Title: Pseudomonas aeruginosa PA5248 (Cytochrome c domain-containing protein) [Q9HTU6]

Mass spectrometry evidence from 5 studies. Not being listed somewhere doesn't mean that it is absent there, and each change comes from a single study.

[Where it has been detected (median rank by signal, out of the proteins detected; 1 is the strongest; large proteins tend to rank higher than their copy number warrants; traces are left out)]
cultured cells (Pseudomonas aeruginosa with Pseudomonas phage WCHPA-P1)	rank 820 of 3400 (1 study)
cultured cells (Pseudomonas aeruginosa with Pseudomonas phage phiKZ)	rank 1600 of 3000 (2 studies, 1300 to 2000)
cultured cells	rank 1900 of 3300 (1 study)

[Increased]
oxaborole-resistant mutant 11 vs wild type — Pseudomonas aeruginosa cultured in LB medium to early stationary phase — 1.6× (n=4)

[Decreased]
10 µM D3 vs DMSO — Pseudomonas aeruginosa PAO1 cells — 1.8× (n=4)